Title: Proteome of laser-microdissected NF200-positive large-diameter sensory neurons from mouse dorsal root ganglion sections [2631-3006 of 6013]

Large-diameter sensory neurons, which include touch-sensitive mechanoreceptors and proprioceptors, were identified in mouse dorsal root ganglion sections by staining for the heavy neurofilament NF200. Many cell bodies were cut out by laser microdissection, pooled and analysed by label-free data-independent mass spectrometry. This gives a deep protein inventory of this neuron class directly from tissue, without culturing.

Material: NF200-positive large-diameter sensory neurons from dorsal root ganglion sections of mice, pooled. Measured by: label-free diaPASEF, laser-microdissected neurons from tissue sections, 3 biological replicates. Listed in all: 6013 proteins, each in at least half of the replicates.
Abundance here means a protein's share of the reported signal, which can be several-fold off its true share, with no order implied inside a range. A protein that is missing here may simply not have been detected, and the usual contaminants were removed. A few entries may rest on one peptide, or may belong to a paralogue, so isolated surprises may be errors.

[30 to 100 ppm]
Abcb1a (ATP-dependent translocase ABCB1) [P21447]; Abcb8 (Mitochondrial potassium channel ATP-binding subunit) [Q9CXJ4]; Abhd2 (Monoacylglycerol lipase ABHD2) [Q9QXM0]; Abhd4 ((Lyso)-N-acylphosphatidylethanolamine lipase) [Q8VD66]; Abhd6 (Monoacylglycerol lipase ABHD6) [Q8R2Y0]; Abr (Active breakpoint cluster region-related protein) [Q5SSL4]; Acbd5 (Acyl-CoA-binding domain-containing protein 5) [Q5XG73]; Acbd6 (Acyl-CoA-binding domain-containing protein 6) [Q9D061]; Acsf3 (Malonate--CoA ligase ACSF3, mitochondrial) [Q3URE1]; Actr10 (Actin-related protein 10) [Q9QZB7]; Adarb1 (Double-stranded RNA-specific editase 1) [Q91ZS8]; Adipoq (Adiponectin) [Q60994].
Adsl (Adenylosuccinate lyase) [P54822]; Afdn (Afadin) [Q9QZQ1]; Aldh5a1 (Succinate-semialdehyde dehydrogenase, mitochondrial) [Q8BWF0]; Ank2 (Ankyrin-2) [Q8C8R3]; Ankrd13d (Ankyrin repeat domain-containing protein 13D) [Q6PD24]; Ankrd46 (Ankyrin repeat domain-containing protein 46) [Q8BTZ5]; Ano10 (Anoctamin-10) [Q8BH79]; Ano8 (Anoctamin-8) [Q6PB70]; Ap1s1 (AP-1 complex subunit sigma-1A) [P61967]; Ap1s2 (AP-1 complex subunit sigma-2) [Q9DB50]; Arih1 (E3 ubiquitin-protein ligase ARIH1) [Q9Z1K5]; Arpin (Arpin) [Q9D0A3].
Atg2b (Autophagy-related protein 2 homolog B) [Q80XK6]; Atg9a (Autophagy-related protein 9A) [Q68FE2]; Atp2b2 (Plasma membrane calcium-transporting ATPase 2) [Q9R0K7]; Atp7a (Copper-transporting ATPase 1) [Q64430]; Atp8a1 (Phospholipid-transporting ATPase IA) [P70704]; B1ARW8 (Uncharacterized protein C1orf122 homolog); B4gat1 (Beta-1,4-glucuronyltransferase 1) [Q8BWP8]; Babam2 (BRISC and BRCA1-A complex member 2) [Q8K3W0]; Bche (Cholinesterase) [Q03311]; Bgn (Biglycan) [P28653]; Blmh (Bleomycin hydrolase) [Q8R016]; Brsk2 (Serine/threonine-protein kinase BRSK2) [Q69Z98].
Bsdc1 (BSD domain-containing protein 1) [Q80Y55]; Bzw2 (eIF5-mimic protein 1) [Q91VK1]; Cab39l (Calcium-binding protein 39-like) [Q9DB16]; Cacna2d1 (Voltage-dependent calcium channel subunit alpha-2/delta-1) [O08532]; Camsap2 (Calmodulin-regulated spectrin-associated protein 2) [Q8C1B1]; Cand2 (Cullin-associated NEDD8-dissociated protein 2) [Q6ZQ73]; Carhsp1 (Calcium-regulated heat stable protein 1) [Q9CR86]; Cavin3 (Caveolae-associated protein 3) [Q91VJ2]; Cbl (E3 ubiquitin-protein ligase CBL) [P22682]; Cbx3 (Chromobox protein homolog 3) [P23198]; Cc2d1a (Coiled-coil and C2 domain-containing protein 1A) [Q8K1A6]; Ccdc6 (Coiled-coil domain-containing protein 6) [D3YZP9].
Ccdc9 (Coiled-coil domain-containing protein 9) [Q8VC31]; Cdc37l1 (Hsp90 co-chaperone Cdc37-like 1) [Q9CZP7]; Cdc42bpb (Serine/threonine-protein kinase MRCK beta) [Q7TT50]; Cep170b (Centrosomal protein of 170 kDa protein B) [Q80U49]; Cert1 (Ceramide transfer protein) [Q9EQG9]; Cfap20 (Cilia- and flagella-associated protein 20) [Q8BTU1]; Chchd4 (Mitochondrial intermembrane space import and assembly protein 40) [Q8VEA4]; Chd4 (Chromodomain-helicase-DNA-binding protein 4) [Q6PDQ2]; Clip1 (CAP-Gly domain-containing linker protein 1) [Q922J3]; Clns1a (Methylosome subunit pICln) [Q61189]; Clptm1 (Putative lipid scramblase CLPTM1) [Q8VBZ3]; Clvs2 (Clavesin-2) [Q8BG92].
Cntnap2 (Contactin-associated protein-like 2) [Q9CPW0]; Colgalt2 (Procollagen galactosyltransferase 2) [Q6NVG7]; Comtd1 (Catechol O-methyltransferase domain-containing protein 1) [Q8BIG7]; Coq4 (Ubiquinone biosynthesis protein COQ4 homolog, mitochondrial) [Q8BGB8]; Cox6a1 (Cytochrome c oxidase subunit 6A1, mitochondrial) [P43024]; Cox7a2l (Cytochrome c oxidase subunit 7A2-like, mitochondrial) [Q61387]; Cpeb4 (Cytoplasmic polyadenylation element-binding protein 4) [Q7TN98]; Cpt1c (Palmitoyl thioesterase CPT1C) [Q8BGD5]; Crat (Carnitine O-acetyltransferase) [P47934]; Crym (Ketimine reductase mu-crystallin) [O54983]; Cstf1 (Cleavage stimulation factor subunit 1) [Q99LC2]; Ctnnal1 (Alpha-catulin) [O88327].
Ctps1 (CTP synthase 1) [P70698]; Ctsa (Lysosomal protective protein) [P16675]; Cul5 (Cullin-5) [Q9D5V5]; Cwc15 (Spliceosome-associated protein CWC15 homolog) [Q9JHS9]; Cygb (Cytoglobin) [Q9CX80]; Cyp2j9 (Cytochrome P450 CYP2J9) [Q924D1]; Cyp4x1 (Cytochrome P450 4X1) [Q6A152]; Cystm1 (Cysteine-rich and transmembrane domain-containing protein 1) [Q8K353]; Dap3 (Small ribosomal subunit protein mS29) [Q9ER88]; Dcaf11 (DDB1- and CUL4-associated factor 11) [Q91VU6]; Dcaf5 (DDB1- and CUL4-associated factor 5) [Q80T85]; Dcaf7 (DDB1- and CUL4-associated factor 7) [P61963].
Dcaf8 (DDB1- and CUL4-associated factor 8) [Q8N7N5]; Ddx21 (Nucleolar RNA helicase 2) [Q9JIK5]; Dgkd (Diacylglycerol kinase delta) [E9PUQ8]; Dgki (Diacylglycerol kinase iota) [D3YWQ0]; Dguok (Deoxyguanosine kinase, mitochondrial) [Q9QX60]; Dhcr24 (Delta(24)-sterol reductase) [Q8VCH6]; Dhrs4 (Dehydrogenase/reductase SDR family member 4) [Q99LB2]; Dhrs7 (Dehydrogenase/reductase SDR family member 7) [Q9CXR1]; Dip2b (Disco-interacting protein 2 homolog B) [Q3UH60]; Dip2c (Disco interacting protein 2 homolog C) [E9PWR4]; Diras2 (GTP-binding protein Di-Ras2) [Q5PR73]; Dnaja4 (DnaJ homolog subfamily A member 4) [Q9JMC3].
Dnajc16 (DnaJ homolog subfamily C member 16) [Q80TN4]; Dop1b (Protein DOP1B) [Q3UHQ6]; Drg1 (Developmentally-regulated GTP-binding protein 1) [P32233]; Dtd1 (D-aminoacyl-tRNA deacylase 1) [Q9DD18]; Dusp3 (Dual specificity protein phosphatase 3) [Q9D7X3]; Ebp (3-beta-hydroxysteroid-Delta(8),Delta(7)-isomerase) [P70245]; Edil3 (EGF-like repeat and discoidin I-like domain-containing protein 3) [O35474]; Efhd2 (EF-hand domain-containing protein D2) [Q9D8Y0]; Ei24 (Etoposide-induced protein 2.4) [Q61070]; Eif2b2 (Translation initiation factor eIF2B subunit beta) [Q99LD9]; Eif3m (Eukaryotic translation initiation factor 3 subunit M) [Q99JX4]; Elmo2 (Engulfment and cell motility protein 2) [Q8BHL5].
Emc9 (ER membrane protein complex subunit 9) [Q9DB76]; Endog (Endonuclease G, mitochondrial) [O08600]; Ensa (Alpha-endosulfine) [P60840]; Entpd3 (Ectonucleoside triphosphate diphosphohydrolase 3) [Q8BFW6]; Epn3 (Epsin-3) [Q91W69]; Esyt2 (Extended synaptotagmin-2) [Q3TZZ7]; Exoc6b (Exocyst complex component 6B) [A6H5Z3]; Exoc7 (Exocyst complex component 7) [O35250]; Ezr (Ezrin) [P26040]; Fam114a1 (Protein Noxp20) [Q9D281]; Fam114a2 (Protein FAM114A2) [Q8VE88]; Fam98a (Protein FAM98A) [Q3TJZ6].
Farp1 (FERM, ARHGEF and pleckstrin domain-containing protein 1) [F8VPU2]; Fbln1 (Fibulin-1) [Q08879]; Fbln5 (Fibulin-5) [Q9WVH9]; Fcgrt (IgG receptor FcRn large subunit p51) [Q61559]; Fdxr (NADPH:adrenodoxin oxidoreductase, mitochondrial) [Q61578]; Fgfr1op2 (FGFR1 oncogene partner 2 homolog) [Q9CRA9]; Fhit (Bis(5'-adenosyl)-triphosphatase) [O89106]; Fip1l1 (Pre-mRNA 3'-end-processing factor FIP1) [Q9D824]; Fmnl2 (Formin-like protein 2) [A2APV2]; Folh1 (Glutamate carboxypeptidase 2) [O35409]; Gale (UDP-glucose 4-epimerase) [Q8R059]; Galk1 (Galactokinase) [Q9R0N0].
Gatc (Glutamyl-tRNA(Gln) amidotransferase subunit C, mitochondrial) [Q8CBY0]; Gatd1 (Glutamine amidotransferase-like class 1 domain-containing protein 1) [Q8BFQ8]; Gba2 (Non-lysosomal glucosylceramidase) [Q69ZF3]; Gbp7 (Guanylate-binding protein 7) [Q91Z40]; Gcc1 (GRIP and coiled-coil domain-containing protein 1) [Q9D4H2]; Gdap1l1 (Ganglioside-induced differentiation-associated protein 1-like 1) [Q8VE33]; Get4 (Golgi to ER traffic protein 4 homolog) [Q9D1H7]; Gfod1 (Glucose-fructose oxidoreductase domain-containing protein 1) [Q3UHD2]; Glod4 (Glyoxalase domain-containing protein 4) [Q9CPV4]; Glrx (Glutaredoxin-1) [Q9QUH0]; Gm14151 (Predicted gene 14147) [A2AQX6]; Gmpr2 (GMP reductase 2) [Q99L27].
Golph3 (Golgi phosphoprotein 3) [Q9CRA5]; Gosr2 (Golgi SNAP receptor complex member 2) [O35166]; Gpaa1 (GPI-anchor transamidase component GPAA1) [Q9WTK3]; Gpcpd1 (Glycerophosphocholine phosphodiesterase GPCPD1) [Q8C0L9]; Gsta4 (Glutathione S-transferase A4) [P24472]; Gstm2 (Glutathione S-transferase Mu 2) [P15626]; Gstz1 (Maleylacetoacetate isomerase) [Q9WVL0]; Gtf2b (Transcription initiation factor IIB) [P62915]; Hars2 (Histidine--tRNA ligase, mitochondrial) [Q99KK9]; Hectd1 (E3 ubiquitin-protein ligase HECTD1) [Q69ZR2]; Hip1r (Huntingtin-interacting protein 1-related protein) [Q9JKY5]; Hnmt (Histamine N-methyltransferase) [Q91VF2].
Hs2st1 (Heparan sulfate 2-O-sulfotransferase 1) [Q8R3H7]; Hsbp1 (Heat shock factor-binding protein 1) [Q9CQZ1]; Htt (Huntingtin) [P42859]; Inpp1 (Inositol polyphosphate 1-phosphatase) [P49442]; Inpp4a (Inositol polyphosphate-4-phosphatase type I A) [Q9EPW0]; Iqsec2 (IQ motif and SEC7 domain-containing protein 2) [Q5DU25]; Islr (Immunoglobulin superfamily containing leucine-rich repeat protein) [Q6GU68]; Isoc2a (Isochorismatase domain-containing protein 2A) [P85094]; Itga1 (Integrin alpha-1) [Q3V3R4]; Itsn1 (Intersectin-1) [Q9Z0R4]; Kank4 (KN motif and ankyrin repeat domain-containing protein 4) [Q6P9J5]; Khdrbs2 (KH domain-containing, RNA-binding, signal transduction-associated protein 2) [Q9WU01].
L1cam (Neural cell adhesion molecule L1) [P11627]; Lamtor1 (Ragulator complex protein LAMTOR1) [Q9CQ22]; Letmd1 (LETM1 domain-containing protein 1) [Q924L1]; Lims1 (LIM and senescent cell antigen-like-containing domain protein 1) [Q99JW4]; Lipa (Lysosomal acid lipase/cholesteryl ester hydrolase) [Q9Z0M5]; Lpp (Lipoma-preferred partner homolog) [Q8BFW7]; Lsm14a (Protein LSM14 homolog A) [Q8K2F8]; Maco1 (Macoilin) [Q7TQE6]; Macrod2 (ADP-ribose glycohydrolase MACROD2) [Q3UYG8]; Magee1 (Melanoma-associated antigen E1) [Q6PCZ4]; Man2a2 (Alpha-mannosidase 2x) [Q8BRK9]; Man2c1 (Alpha-mannosidase 2C1) [Q91W89].
Map7 (Ensconsin) [O88735]; Meak7 (MTOR-associated protein MEAK7) [Q8K0P3]; Micu1 (Calcium uptake protein 1, mitochondrial) [Q8VCX5]; Mindy1 (Ubiquitin carboxyl-terminal hydrolase MINDY-1) [Q76LS9]; Minpp1 (Multiple inositol polyphosphate phosphatase 1) [Q9Z2L6]; Mlf2 (Myeloid leukemia factor 2) [Q99KX1]; Mmab (Corrinoid adenosyltransferase MMAB) [Q9D273]; Mmgt1 (ER membrane protein complex subunit 5) [Q8K273]; Mpp1 (55 kDa erythrocyte membrane protein) [P70290]; Mprip (Myosin phosphatase Rho-interacting protein) [P97434]; Mrpl1 (Large ribosomal subunit protein uL1m) [Q99N96]; Mrpl11 (Large ribosomal subunit protein uL11m) [Q9CQF0].
Mrpl21 (Large ribosomal subunit protein bL21m) [Q9D1N9]; Mrpl23 (Large ribosomal subunit protein uL23m) [O35972]; Mrpl40 (Large ribosomal subunit protein mL40) [Q9Z2Q5]; Mrps22 (Small ribosomal subunit protein mS22) [Q9CXW2]; Mrps26 (Small ribosomal subunit protein mS26) [Q80ZS3]; Mrps7 (Small ribosomal subunit protein uS7m) [Q80X85]; Mtcl1 (Microtubule cross-linking factor 1) [Q3UHU5]; Mtnd1 (NADH-ubiquinone oxidoreductase chain 1) [P03888]; Mxra7 (Matrix-remodeling-associated protein 7) [Q9CZH7]; Myl1 (Myosin light chain 1/3, skeletal muscle isoform) [P05977]; Ncam2 (Neural cell adhesion molecule 2) [O35136]; Ncoa7 (Nuclear receptor coactivator 7) [Q6DFV7].
Ndufaf1 (Complex I intermediate-associated protein 30, mitochondrial) [Q9CWX2]; Nek9 (Serine/threonine-protein kinase Nek9) [Q8K1R7]; Ngly1 (Peptide-N(4)-(N-acetyl-beta-glucosaminyl)asparagine amidase) [Q9JI78]; Niban2 (Protein Niban 2) [Q8R1F1]; Nipsnap3b (Protein NipSnap homolog 3B) [Q9CQE1]; Npc2 (NPC intracellular cholesterol transporter 2) [Q9Z0J0]; Nqo2 (Ribosyldihydronicotinamide dehydrogenase [quinone]) [Q9JI75]; Nrbp1 (Nuclear receptor-binding protein) [Q99J45]; Nrbp2 (Nuclear receptor-binding protein 2) [Q91V36]; Nsun2 (RNA cytosine C(5)-methyltransferase NSUN2) [Q1HFZ0]; Nudt12 (NAD-capped RNA hydrolase NUDT12) [Q9DCN1]; Nup160 (Nuclear pore complex protein Nup160) [Q9Z0W3].
Nup205 (Nucleoporin 205) [B9EJ54]; Nup62 (Nuclear pore glycoprotein p62) [Q63850]; Ocrl (Inositol polyphosphate 5-phosphatase OCRL) [Q6NVF0]; Osbp (Oxysterol-binding protein 1) [Q3B7Z2]; Osbpl1a (Oxysterol-binding protein-related protein 1) [Q91XL9]; Otud6b (Deubiquitinase OTUD6B) [Q8K2H2]; Palm (Paralemmin-1) [Q9Z0P4]; Pals2 (Protein PALS2) [Q9JLB0]; Pam16 (Mitochondrial import inner membrane translocase subunit TIM16) [Q9CQV1]; Papss1 (Bifunctional 3'-phosphoadenosine 5'-phosphosulfate synthase 1) [Q60967]; Parp3 (Protein mono-ADP-ribosyltransferase PARP3) [Q3ULW8]; Parva (Alpha-parvin) [Q9EPC1].
Pcbd2 (Pterin-4-alpha-carbinolamine dehydratase 2) [Q9CZL5]; Pcyt2 (Ethanolamine-phosphate cytidylyltransferase) [Q922E4]; Pdcl (Phosducin-like protein) [Q9DBX2]; Pdk2 ([Pyruvate dehydrogenase (acetyl-transferring)] kinase isozyme 2, mitochondrial) [Q9JK42]; Pdpk1 (3-phosphoinositide-dependent protein kinase 1) [Q9Z2A0]; Pdxk (Pyridoxal kinase) [Q8K183]; Pex16 (Peroxisomal membrane protein PEX16) [Q91XC9]; Pgam2 (Phosphoglycerate mutase 2) [O70250]; Pi4ka (Phosphatidylinositol 4-kinase alpha) [E9Q3L2]; Pi4kb (Phosphatidylinositol 4-kinase beta) [Q8BKC8]; Pigk (GPI-anchor transamidase) [Q9CXY9]; Pin4 (Peptidyl-prolyl cis-trans isomerase NIMA-interacting 4) [Q9CWW6].
Pirt (Phosphoinositide-interacting protein) [Q8BFY0]; Pitpnm1 (Membrane-associated phosphatidylinositol transfer protein 1) [O35954]; Pitrm1 (Presequence protease, mitochondrial) [Q8K411]; Pja2 (E3 ubiquitin-protein ligase Praja-2) [Q80U04]; Plaat3 (Phospholipase A and acyltransferase 3) [Q8R3U1]; Plin3 (Perilipin-3) [Q9DBG5]; Plpp3 (Phospholipid phosphatase 3) [Q99JY8]; Plrg1 (Pleiotropic regulator 1) [Q922V4]; Pnpt1 (Polyribonucleotide nucleotidyltransferase 1, mitochondrial) [Q8K1R3]; Poldip2 (Polymerase delta-interacting protein 2) [Q91VA6]; Polr2e (DNA-directed RNA polymerases I, II, and III subunit RPABC1) [Q80UW8]; Postn (Periostin) [Q62009].
Ppih (Peptidyl-prolyl cis-trans isomerase H) [Q9D868]; Ppm1b (Protein phosphatase 1B) [P36993]; Ppm1f (Protein phosphatase 1F) [Q8CGA0]; Ppp1r12c (Protein phosphatase 1 regulatory subunit 12C) [Q3UMT1]; Ppp2r5e (Serine/threonine-protein phosphatase 2A 56 kDa regulatory subunit epsilon isoform) [Q61151]; Prkdc (DNA-dependent protein kinase catalytic subunit) [P97313]; Prpf40a (Pre-mRNA-processing factor 40 homolog A) [Q9R1C7]; Prps1 (Ribose-phosphate pyrophosphokinase 1) [Q9D7G0]; Prrc1 (Protein PRRC1) [Q3UPH1]; Psme2 (Proteasome activator complex subunit 2) [P97372]; Psmf1 (Proteasome inhibitor PI31 subunit) [Q8BHL8]; Pten (Phosphatidylinositol 3,4,5-trisphosphate 3-phosphatase and dual-specificity protein phosphatase PTEN) [O08586].
Ptgfrn (Prostaglandin F2 receptor negative regulator) [Q9WV91]; Ptk2b (Protein-tyrosine kinase 2-beta) [Q9QVP9]; Ptrh2 (Peptidyl-tRNA hydrolase 2, mitochondrial) [Q8R2Y8]; Pxn (Paxillin) [Q8VI36]; Pycr2 (Pyrroline-5-carboxylate reductase 2) [Q922Q4]; Q6PIU9 (Uncharacterized protein FLJ45252 homolog); Q8WUR0 (Protein C19orf12 homolog); Rab39b (Ras-related protein Rab-39B) [Q8BHC1]; Rab3gap1 (Rab3 GTPase-activating protein catalytic subunit) [Q80UJ7]; Rab9b (Ras-related protein Rab-9B) [Q8BHH2]; Rae1 (mRNA export factor) [Q8C570]; Ralgapa1 (Ral GTPase-activating protein subunit alpha-1) [Q6GYP7].
Ralyl (RNA-binding Raly-like protein) [Q8BTF8]; Ranbp6 (Ran-binding protein 6) [Q8BIV3]; Rap1gap2 (Rap1 GTPase-activating protein 2) [Q5SVL6]; Rbbp9 (Serine hydrolase RBBP9) [O88851]; Rbfox3 (RNA binding protein fox-1 homolog 3) [Q8BIF2]; Rbm26 (RNA-binding protein 26) [Q6NZN0]; Relch (RAB11-binding protein RELCH) [Q148V7]; Rgs3 (Regulator of G-protein signaling 3) [Q9DC04]; Rimoc1 (RAB7A-interacting MON1-CCZ1 complex subunit 1) [Q8BR90]; Rnf168 (E3 ubiquitin-protein ligase RNF168) [Q80XJ2]; Rprd1a (Regulation of nuclear pre-mRNA domain-containing protein 1A) [Q8VDS4]; Rsu1 (Ras suppressor protein 1) [Q01730].
Ryr2 (Ryanodine receptor 2) [E9Q401]; Scg3 (Secretogranin-3) [P47867]; Scin (Scinderin) [Q60604]; Scn10a (Sodium channel protein type 10 subunit alpha) [Q6QIY3]; Scn7a (Sodium channel protein type 7 subunit alpha) [B1AYL1]; Sdf2 (Stromal cell-derived factor 2) [Q9DCT5]; Sdf2l1 (Stromal cell-derived factor 2-like protein 1) [Q9ESP1]; Sec62 (Translocation protein SEC62) [Q8BU14]; Selenom (Selenoprotein M) [Q8VHC3]; Sil1 (Nucleotide exchange factor SIL1) [Q9EPK6]; Slc25a31 (ADP/ATP translocase 4) [Q3V132]; Slc25a51 (Mitochondrial nicotinamide adenine dinucleotide transporter SLC25A51) [Q5HZI9].
Slc35f6 (Solute carrier family 35 member F6) [Q8VE96]; Slc6a11 (Sodium- and chloride-dependent GABA transporter 3) [P31650]; Slc7a5 (Large neutral amino acids transporter small subunit 1) [Q9Z127]; Slk (STE20-like serine/threonine-protein kinase) [O54988]; Sorbs2 (Sorbin and SH3 domain-containing protein 2) [Q3UTJ2]; Sparcl1 (SPARC-like protein 1) [P70663]; Spart (Spartin) [Q8R1X6]; Spcs1 (Signal peptidase complex subunit 1) [Q9D958]; Spcs2 (Signal peptidase complex subunit 2) [Q9CYN2]; Sqstm1 (Sequestosome-1) [Q64337]; Srgap2 (SLIT-ROBO Rho GTPase-activating protein 2) [Q91Z67]; Srsf9 (Serine/arginine-rich splicing factor 9) [Q9D0B0].
Ssbp3 (Single-stranded DNA-binding protein 3) [Q9D032]; Ssu72 (RNA polymerase II subunit A C-terminal domain phosphatase SSU72) [Q9CY97]; Stam (Signal transducing adapter molecule 1) [P70297]; Stx5 (Syntaxin-5) [Q8K1E0]; Sugp2 (SURP and G-patch domain-containing protein 2) [Q8CH09]; Suox (Sulfite oxidase, mitochondrial) [Q8R086]; Supt4h1a/Supt4h1b (Transcription elongation factor SPT4-A) [P63271]; Sv2c (Synaptic vesicle glycoprotein 2C) [Q69ZS6]; Synj2bp (Synaptojanin-2-binding protein) [Q9D6K5]; Syt6 (Synaptotagmin-6) [Q9R0N8]; Syvn1 (E3 ubiquitin-protein ligase synoviolin) [Q9DBY1]; Tbc1d22a (TBC1 domain family member 22A) [Q8R5A6].
Tbk1 (Serine/threonine-protein kinase TBK1) [Q9WUN2]; Tcaf1 (TRPM8 channel-associated factor 1) [Q8BNE1]; Tdrkh (Tudor and KH domain-containing protein) [Q80VL1]; Thumpd3 (tRNA (guanine(6)-N(2))-methyltransferase THUMP3) [P97770]; Tjp1 (Tight junction protein 1) [P39447]; Tle5 (TLE family member 5) [P63002]; Tlk2 (Serine/threonine-protein kinase tousled-like 2) [O55047]; Tma7 (Translation machinery-associated protein 7) [Q8K003]; Tmed8 (Protein TMED8) [Q3UHI4]; Tmem104 (Transmembrane protein 104) [Q3TB48]; Tmem161a (Transmembrane protein 161A) [Q8VCA6]; Tmem163 (Transmembrane protein 163) [Q8C996].
Tmem70 (Transmembrane protein 70, mitochondrial) [Q921N7]; Top1 (DNA topoisomerase 1) [Q04750]; Top2b (DNA topoisomerase 2-beta) [Q64511]; Tor1aip1 (Torsin-1A-interacting protein 1) [Q921T2]; Trim46 (Tripartite motif-containing protein 46) [Q7TNM2]; Tsc22d4 (TSC22 domain family protein 4) [Q9EQN3]; Tspan8 (Tetraspanin-8) [Q8R3G9]; Tst (Thiosulfate sulfurtransferase) [P52196]; Ttc4 (Tetratricopeptide repeat protein 4) [Q8R3H9]; Txnrd2 (Thioredoxin reductase 2, mitochondrial) [Q9JLT4]; U2af2 (Splicing factor U2AF 65 kDa subunit) [P26369]; Uba5 (Ubiquitin-like modifier-activating enzyme 5) [Q8VE47].
Uba6 (Ubiquitin-like modifier-activating enzyme 6) [Q8C7R4]; Ubfd1 (Ubiquitin domain-containing protein UBFD1) [Q78JW9]; Uchl3 (Ubiquitin carboxyl-terminal hydrolase isozyme L3) [Q9JKB1]; Uckl1 (Uridine-cytidine kinase-like 1) [Q91YL3]; Usp13 (Ubiquitin carboxyl-terminal hydrolase 13) [Q5BKP2]; Usp19 (Ubiquitin carboxyl-terminal hydrolase 19) [Q3UJD6]; Usp20 (Ubiquitin carboxyl-terminal hydrolase 20) [Q8C6M1]; Usp31 (ubiquitinyl hydrolase 1) [E9Q6Y8]; Vps11 (Vacuolar protein sorting-associated protein 11 homolog) [Q91W86]; Vps16 (Vacuolar protein sorting-associated protein 16 homolog) [Q920Q4]; Vps33b (Vacuolar protein sorting-associated protein 33B) [P59016]; Vps4a (Vacuolar protein sorting-associated protein 4A) [Q8VEJ9].
Vps50 (Syndetin) [Q8CI71]; Wasf3 (Actin-binding protein WASF3) [Q8VHI6]; Washc3 (WASH complex subunit 3) [Q9CR27]; Washc4 (WASH complex subunit 4) [Q3UMB9]; Washc5 (WASH complex subunit 5) [Q8C2E7]; Wbp11 (WW domain-binding protein 11) [Q923D5]; Wdr13 (WD repeat-containing protein 13) [Q91V09]; Wdr44 (WD repeat-containing protein 44) [Q6NVE8]; Xpo5 (Exportin-5) [Q924C1]; Yipf3 (Protein YIPF3) [Q3UDR8]; Ykt6 (Synaptobrevin homolog YKT6) [Q9CQW1]; Ythdf1 (YTH domain-containing family protein 1) [P59326].
Zc3hav1 (Zinc finger CCCH-type antiviral protein 1) [Q3UPF5]; Zdhhc13 (Palmitoyltransferase ZDHHC13) [Q9CWU2]; Zfr (Zinc finger RNA-binding protein) [O88532]; Zzef1 (Zinc finger ZZ-type and EF-hand domain-containing protein 1) [Q5SSH7].